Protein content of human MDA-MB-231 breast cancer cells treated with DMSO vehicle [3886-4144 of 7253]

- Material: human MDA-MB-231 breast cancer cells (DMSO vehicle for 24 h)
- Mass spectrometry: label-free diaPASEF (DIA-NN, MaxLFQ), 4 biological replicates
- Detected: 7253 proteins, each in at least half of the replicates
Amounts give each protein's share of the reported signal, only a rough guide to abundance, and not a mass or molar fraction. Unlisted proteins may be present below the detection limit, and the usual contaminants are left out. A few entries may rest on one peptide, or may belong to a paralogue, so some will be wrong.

rank	gene	protein	amount (ppm)	found in
3886	AIDA	Axin interactor, dorsalization-associated protein	32	4/4
3887	HDDC2	5'-deoxynucleotidase HDDC2	32	4/4
3888	CHMP7	Charged multivesicular body protein 7	32	4/4
3889	RAB11FIP5	Rab11 family-interacting protein 5	32	4/4
3890	ARHGAP12	Rho GTPase-activating protein 12	32	4/4
3891	DNAJC2	DnaJ homolog subfamily C member 2	32	4/4
3892	USP48	Ubiquitin carboxyl-terminal hydrolase 48	32	4/4
3893	POGLUT1	Protein O-glucosyltransferase 1	32	4/4
3894	APOOL	MICOS complex subunit MIC27	32	4/4
3895	PRR11	Proline-rich protein 11	32	4/4
3896	SLC25A19	Mitochondrial thiamine pyrophosphate carrier	32	4/4
3897	ACTR8	Actin-related protein 8	32	4/4
3898	JPT2	Jupiter microtubule associated homolog 2	32	4/4
3899	HAX1	HCLS1-associated protein X-1	32	4/4
3900	FAM114A2	Protein FAM114A2	32	4/4
3901	DCTN5	Dynactin subunit 5	32	4/4
3902	GTF2E1	General transcription factor IIE subunit 1	32	4/4
3903	PLPP1	Phospholipid phosphatase 1	32	4/4
3904	DIAPH2	Protein diaphanous homolog 2	32	4/4
3905	STEEP1	STING ER exit protein	32	4/4
3906	TMEM160	Transmembrane protein 160	32	4/4
3907	MICAL3	[F-actin]-monooxygenase MICAL3	32	4/4
3908	SEC14L2	SEC14-like protein 2	32	4/4
3909	CCND1	G1/S-specific cyclin-D1	32	4/4
3910	GNB4	Guanine nucleotide-binding protein subunit beta-4	32	4/4
3911	EXD2	Exonuclease 3'-5' domain-containing protein 2	32	4/4
3912	THUMPD3	tRNA (guanine(6)-N(2))-methyltransferase THUMP3	32	4/4
3913	THNSL1	Threonine synthase-like 1	32	4/4
3914	HOOK3	Protein Hook homolog 3	32	4/4
3915	PIK3R4	Phosphoinositide 3-kinase regulatory subunit 4	32	4/4
3916	SLC17A5	Sialin	32	4/4
3917	TRIO	Triple functional domain protein	32	4/4
3918	GMEB2/GMEB1	Glucocorticoid modulatory element-binding protein 2	32	4/4
3919	DHX33	ATP-dependent RNA helicase DHX33	32	4/4
3920	LRRC57	Leucine-rich repeat-containing protein 57	32	4/4
3921	SOX9	Transcription factor SOX-9	32	4/4
3922	WASH6P	WAS protein family homolog 6	32	4/4
3923	TP53BP2	Apoptosis-stimulating of p53 protein 2	32	4/4
3924	TAGLN	Transgelin	32	4/4
3925	GLA	Alpha-galactosidase A	32	4/4
3926	RAMAC	RNA guanine-N7 methyltransferase activating subunit	32	4/4
3927	BRI3BP	BRI3-binding protein	32	4/4
3928	GINS3	DNA replication complex GINS protein PSF3	32	4/4
3929	CBX8	Chromobox protein homolog 8	32	4/4
3930	CSNK1G2/CSNK1G1/CSNK1G3	Casein kinase I isoform gamma-2	32	4/4
3931	L2HGDH	L-2-hydroxyglutarate dehydrogenase, mitochondrial	32	4/4
3932	NMNAT1	Nicotinamide/nicotinic acid mononucleotide adenylyltransferase 1	32	4/4
3933	ABHD12	Lysophosphatidylserine lipase ABHD12	32	4/4
3934	ENDOG	Endonuclease G, mitochondrial	32	4/4
3935	ASCC1	Activating signal cointegrator 1 complex subunit 1	32	4/4
3936	GYS1	Glycogen [starch] synthase, muscle	32	4/4
3937	FDXR	NADPH:adrenodoxin oxidoreductase, mitochondrial	32	4/4
3938	LYN	Tyrosine-protein kinase Lyn	32	4/4
3939	PTPN13	Tyrosine-protein phosphatase non-receptor type 13	31	3/4
3940	VPS53	Vacuolar protein sorting-associated protein 53 homolog	31	4/4
3941	SLC37A2	Glucose-6-phosphate exchanger SLC37A2	31	4/4
3942	SMURF2	E3 ubiquitin-protein ligase SMURF2	31	4/4
3943	CASP4	Caspase-4	31	4/4
3944	TEAD4	Transcriptional enhancer factor TEF-3	31	4/4
3945	RNGTT	mRNA-capping enzyme	31	4/4
3946	METTL17	Ribosome assembly protein METTL17, mitochondrial	31	4/4
3947	PTPRJ	Receptor-type tyrosine-protein phosphatase eta	31	4/4
3948	NUDT16	U8 snoRNA-decapping enzyme	31	4/4
3949	OXCT1	Succinyl-CoA:3-ketoacid coenzyme A transferase 1, mitochondrial	31	4/4
3950	MDN1	Midasin	31	4/4
3951	M6PR	Cation-dependent mannose-6-phosphate receptor	31	4/4
3952	KIF3B	Kinesin-like protein KIF3B	31	4/4
3953	DHRS4	Dehydrogenase/reductase SDR family member 4	31	4/4
3954	CAMK1/CAMK1D	Calcium/calmodulin-dependent protein kinase type 1	31	4/4
3955	INTS2	Integrator complex subunit 2	31	4/4
3956	SYNRG	Synergin gamma	31	4/4
3957	CLCN7	H(+)/Cl(-) exchange transporter 7	31	4/4
3958	AURKB	Aurora kinase B	31	4/4
3959	TMEM59	Transmembrane protein 59	31	4/4
3960	FCHO2	F-BAR domain only protein 2	31	4/4
3961	COMMD7	COMM domain-containing protein 7	31	4/4
3962	EPN1	Epsin-1	31	4/4
3963	CCDC93	Coiled-coil domain-containing protein 93	31	4/4
3964	OSMR	Oncostatin-M-specific receptor subunit beta	31	4/4
3965	SYDE1	Rho GTPase-activating protein SYDE1	31	4/4
3966	NDUFB6	NADH dehydrogenase [ubiquinone] 1 beta subcomplex subunit 6	31	4/4
3967	STARD9	StAR-related lipid transfer protein 9	31	4/4
3968	GPATCH4	G patch domain-containing protein 4	31	4/4
3969	GAS6	Growth arrest-specific protein 6	31	4/4
3970	GIT2	ARF GTPase-activating protein GIT2	31	4/4
3971	PDXP	Chronophin	31	4/4
3972	SLFN5	Schlafen family member 5	31	4/4
3973	BBS4	BBSome complex member BBS4	31	4/4
3974	SGSH	N-sulphoglucosamine sulphohydrolase	31	4/4
3975	NSUN6	tRNA (cytosine(72)-C(5))-methyltransferase NSUN6	31	4/4
3976	DAPK3	Death-associated protein kinase 3	31	4/4
3977	CEP43	Centrosomal protein 43	31	4/4
3978	MORC3	MORC family CW-type zinc finger protein 3	31	4/4
3979	LIFR	Leukemia inhibitory factor receptor	31	4/4
3980	RRP7A	Ribosomal RNA-processing protein 7 homolog A	31	4/4
3981	B3GAT3	Galactosylgalactosylxylosylprotein 3-beta-glucuronosyltransferase 3	31	4/4
3982	ARIH1	E3 ubiquitin-protein ligase ARIH1	31	4/4
3983	MAP4K5	Mitogen-activated protein kinase kinase kinase kinase 5	31	4/4
3984	GALNT12	Polypeptide N-acetylgalactosaminyltransferase 12	31	3/4
3985	ZFP36L1	mRNA decay activator protein ZFP36L1	31	4/4
3986	BCS1L	Mitochondrial chaperone BCS1	31	4/4
3987	SAT2	Thialysine N-epsilon-acetyltransferase	31	4/4
3988	SMARCD3/SMARCD2/SMARCD1	SWI/SNF-related matrix-associated actin-dependent regulator of chromatin subfamily D member 3	31	4/4
3989	GALNT3	Polypeptide N-acetylgalactosaminyltransferase 3	31	4/4
3990	LMCD1	LIM and cysteine-rich domains protein 1	31	4/4
3991	DENND4C	DENN domain-containing protein 4C	31	4/4
3992	NUDT16L1	Tudor-interacting repair regulator protein	31	4/4
3993	SNF8	Vacuolar-sorting protein SNF8	31	4/4
3994	SIPA1L3	Signal-induced proliferation-associated 1-like protein 3	31	4/4
3995	RIN1	Ras and Rab interactor 1	31	4/4
3996	TOR4A	Torsin-4A	31	4/4
3997	PPIG	Peptidyl-prolyl cis-trans isomerase G	31	4/4
3998	HMGCL	Hydroxymethylglutaryl-CoA lyase, mitochondrial	31	4/4
3999	ORC2	Origin recognition complex subunit 2	31	4/4
4000	MED24	Mediator of RNA polymerase II transcription subunit 24	31	4/4
4001	PDZD11	PDZ domain-containing protein 11	31	4/4
4002	WASHC5	WASH complex subunit 5	31	4/4
4003	TMEM41A	Transmembrane protein 41A	31	4/4
4004	FITM2	Acyl-coenzyme A diphosphatase FITM2	31	4/4
4005	MED20	Mediator of RNA polymerase II transcription subunit 20	31	4/4
4006	CNOT10	CCR4-NOT transcription complex subunit 10	31	4/4
4007	SLC37A4	Glucose-6-phosphate exchanger SLC37A4	31	4/4
4008	JMJD6	Bifunctional arginine demethylase and lysyl-hydroxylase JMJD6	31	4/4
4009	HEATR5A	HEAT repeat-containing protein 5A	30	4/4
4010	BICRA	BRD4-interacting chromatin-remodeling complex-associated protein	30	4/4
4011	ZC3H18	Zinc finger CCCH domain-containing protein 18	30	4/4
4012	TBC1D9B	TBC1 domain family member 9B	30	4/4
4013	NAA30	N-alpha-acetyltransferase 30	30	4/4
4014	TOM1L1	TOM1-like protein 1	30	4/4
4015	SUDS3	Sin3 histone deacetylase corepressor complex component SDS3	30	4/4
4016	INPP5K	Inositol polyphosphate 5-phosphatase K	30	4/4
4017	KIF20A	Kinesin-like protein KIF20A	30	4/4
4018	FLAD1	FAD synthase	30	4/4
4019	CARD19	Caspase recruitment domain-containing protein 19	30	4/4
4020	CHEK1	Serine/threonine-protein kinase Chk1	30	4/4
4021	SPG21	Maspardin	30	4/4
4022	ALDH4A1	Delta-1-pyrroline-5-carboxylate dehydrogenase, mitochondrial	30	4/4
4023	EP300/CREBBP	Histone acetyltransferase p300	30	4/4
4024	THADA	tRNA (32-2'-O)-methyltransferase regulator THADA	30	4/4
4025	GSTM2	Glutathione S-transferase Mu 2	30	4/4
4026	PTRHD1	Putative peptidyl-tRNA hydrolase PTRHD1	30	4/4
4027	ASB6	Ankyrin repeat and SOCS box protein 6	30	4/4
4028	CNNM3	Metal transporter CNNM3	30	4/4
4029	MTO1	5-taurinomethyluridine-[tRNA] synthase subunit MTO1, mitochondrial	30	4/4
4030	DAB2	Disabled homolog 2	30	4/4
4031	VPS51	Vacuolar protein sorting-associated protein 51 homolog	30	4/4
4032	RPGR	X-linked retinitis pigmentosa GTPase regulator	30	2/4
4033	AKT3	RAC-gamma serine/threonine-protein kinase	30	4/4
4034	EPS8	Epidermal growth factor receptor kinase substrate 8	30	4/4
4035	GEMIN6	Gem-associated protein 6	30	4/4
4036	CDC42BPA/CDC42BPB	Serine/threonine-protein kinase MRCK alpha	30	4/4
4037	RWDD4	RWD domain-containing protein 4	30	4/4
4038	ATRX	Transcriptional regulator ATRX	30	4/4
4039	DPF2	Zinc finger protein ubi-d4	30	4/4
4040	PUS1	Pseudouridylate synthase 1 homolog	30	4/4
4041	FAM210A	Protein FAM210A	30	4/4
4042	DNAJB4	DnaJ homolog subfamily B member 4	30	4/4
4043	NCAPG2	Condensin-2 complex subunit G2	30	4/4
4044	WAPL	Wings apart-like protein homolog	30	4/4
4045	TOR2A	Torsin-2A	30	4/4
4046	SLC7A11	Cystine/glutamate transporter	30	4/4
4047	LXN	Latexin	30	4/4
4048	DHX57/DHX29	Putative ATP-dependent RNA helicase DHX57	30	4/4
4049	HDHD2	Haloacid dehalogenase-like hydrolase domain-containing protein 2	30	4/4
4050	CXCR4	C-X-C chemokine receptor type 4	30	4/4
4051	SCART1	Scavenger receptor cysteine-rich domain-containing protein SCART1	30	4/4
4052	CEP76	Centrosomal protein of 76 kDa	30	4/4
4053	TBC1D17	TBC1 domain family member 17	30	4/4
4054	BOD1L1	Biorientation of chromosomes in cell division protein 1-like 1	30	4/4
4055	MAN2A2/MAN2A1	Alpha-mannosidase 2x	30	4/4
4056	F2RL1	Proteinase-activated receptor 2	30	4/4
4057	ZFYVE16	Zinc finger FYVE domain-containing protein 16	30	4/4
4058	ERGIC2	Endoplasmic reticulum-Golgi intermediate compartment protein 2	30	4/4
4059	NAT14	Probable N-acetyltransferase 14	30	4/4
4060	MYD88	Myeloid differentiation primary response protein MyD88	30	4/4
4061	MRPL40	Large ribosomal subunit protein mL40	30	4/4
4062	CLIC3	Chloride intracellular channel protein 3	30	4/4
4063	TCAF1	TRPM8 channel-associated factor 1	30	4/4
4064	NT5C	5'(3')-deoxyribonucleotidase, cytosolic type	30	4/4
4065	ELP4	Elongator complex protein 4	30	4/4
4066	ANKRD13A	Ankyrin repeat domain-containing protein 13A	30	4/4
4067	FECH	Ferrochelatase, mitochondrial	30	4/4
4068	VPS52	Vacuolar protein sorting-associated protein 52 homolog	30	4/4
4069	SLC35F6	Solute carrier family 35 member F6	30	4/4
4070	HPS6	BLOC-2 complex member HPS6	30	4/4
4071	TRIOBP	TRIO and F-actin-binding protein	30	4/4
4072	SPAG1	Sperm-associated antigen 1	30	4/4
4073	RIPOR1	Rho family-interacting cell polarization regulator 1	30	4/4
4074	ELL	RNA polymerase II elongation factor ELL	30	4/4
4075	MTX1	Metaxin-1	30	4/4
4076	FOXRED1	FAD-dependent oxidoreductase domain-containing protein 1	30	4/4
4077	MAP3K4	Mitogen-activated protein kinase kinase kinase 4	30	4/4
4078	MBD3	Methyl-CpG-binding domain protein 3	30	4/4
4079	TASOR2	Protein TASOR 2	30	4/4
4080	MRPL35	Large ribosomal subunit protein bL35m	30	4/4
4081	TMPPE	Transmembrane protein with metallophosphoesterase domain	30	4/4
4082	CDS2	Phosphatidate cytidylyltransferase 2	30	4/4
4083	C6orf47	Uncharacterized protein C6orf47	29	4/4
4084	CCDC43	Coiled-coil domain-containing protein 43	29	4/4
4085	ISY1	Pre-mRNA-splicing factor ISY1 homolog	29	4/4
4086	DHRS7	Dehydrogenase/reductase SDR family member 7	29	4/4
4087	NDUFA7	NADH dehydrogenase [ubiquinone] 1 alpha subcomplex subunit 7	29	4/4
4088	CENPM	Centromere protein M	29	4/4
4089	ARHGAP5	Rho GTPase-activating protein 5	29	4/4
4090	RBBP6	E3 ubiquitin-protein ligase RBBP6	29	4/4
4091	PHF23	PHD finger protein 23	29	4/4
4092	CCDC83	Coiled-coil domain-containing protein 83	29	4/4
4093	SRBD1	S1 RNA-binding domain-containing protein 1	29	4/4
4094	FSTL1	Follistatin-related protein 1	29	4/4
4095	DDX31	ATP-dependent DNA helicase DDX31	29	4/4
4096	PLSCR3	Phospholipid scramblase 3	29	4/4
4097	POLRMT	DNA-directed RNA polymerase, mitochondrial	29	4/4
4098	PUDP	Pseudouridine-5'-phosphatase	29	4/4
4099	TCEAL3	Transcription elongation factor A protein-like 3	29	4/4
4100	FXN	Frataxin, mitochondrial	29	4/4
4101	BNIP3L/BNIP3	BCL2/adenovirus E1B 19 kDa protein-interacting protein 3-like	29	4/4
4102	PRKRA	Interferon-inducible double-stranded RNA-dependent protein kinase activator A	29	4/4
4103	GTF2B	Transcription initiation factor IIB	29	4/4
4104	CARMIL1	F-actin-uncapping protein LRRC16A	29	4/4
4105	SDF2	Stromal cell-derived factor 2	29	4/4
4106	PPP6R1	Serine/threonine-protein phosphatase 6 regulatory subunit 1	29	4/4
4107	PIGU	GPI-anchor transamidase component PIGU	29	4/4
4108	GCC2	GRIP and coiled-coil domain-containing protein 2	29	4/4
4109	ARRB1	Beta-arrestin-1	29	4/4
4110	WLS	Protein wntless homolog	29	4/4
4111	RPS19BP1	Active regulator of SIRT1	29	4/4
4112	GRIPAP1	GRIP1-associated protein 1	29	4/4
4113	TMEM192	Transmembrane protein 192	29	4/4
4114	CPT2	Carnitine O-palmitoyltransferase 2, mitochondrial	29	4/4
4115	HLTF	Helicase-like transcription factor	29	4/4
4116	CHML	Rab proteins geranylgeranyltransferase component A 2	29	4/4
4117	RALB	Ras-related protein Ral-B	29	4/4
4118	GNAQ	Guanine nucleotide-binding protein G(q) subunit alpha	29	4/4
4119	KANK1	KN motif and ankyrin repeat domain-containing protein 1	29	3/4
4120	PHIP	PH-interacting protein	29	4/4
4121	WASHC2A/WASHC2C	WASH complex subunit 2A	29	4/4
4122	PAXX	Protein PAXX	29	4/4
4123	ECD	Protein ecdysoneless homolog	29	4/4
4124	PCIF1	mRNA (2'-O-methyladenosine-N(6)-)-methyltransferase	29	4/4
4125	CCDC9	Coiled-coil domain-containing protein 9	29	4/4
4126	TRAF2	TNF receptor-associated factor 2	29	4/4
4127	TIMP2	Metalloproteinase inhibitor 2	29	4/4
4128	GGPS1	Geranylgeranyl pyrophosphate synthase	29	4/4
4129	MON2	Protein MON2 homolog	29	4/4
4130	FMNL3/FMNL2	Formin-like protein 3	29	4/4
4131	TMUB1	Transmembrane and ubiquitin-like domain-containing protein 1	29	4/4
4132	VIPAS39	Spermatogenesis-defective protein 39 homolog	29	4/4
4133	CIAO2A	Cytosolic iron-sulfur assembly component 2A	29	4/4
4134	TARBP1	tRNA (guanosine(18)-2'-O)-methyltransferase TARBP1	29	3/4
4135	HAUS6	HAUS augmin-like complex subunit 6	29	4/4
4136	CNOT2	CCR4-NOT transcription complex subunit 2	29	4/4
4137	PHF14	PHD finger protein 14	29	4/4
4138	ATP2B4	Plasma membrane calcium-transporting ATPase 4	29	4/4
4139	SUGP1	SURP and G-patch domain-containing protein 1	29	4/4
4140	ZNF428	Zinc finger protein 428	29	4/4
4141	PDPK1	3-phosphoinositide-dependent protein kinase 1	29	4/4
4142	PALS1	Protein PALS1	29	4/4
4143	STAG1	Cohesin subunit SA-1	29	4/4
4144	CUL7	Cullin-7	29	4/4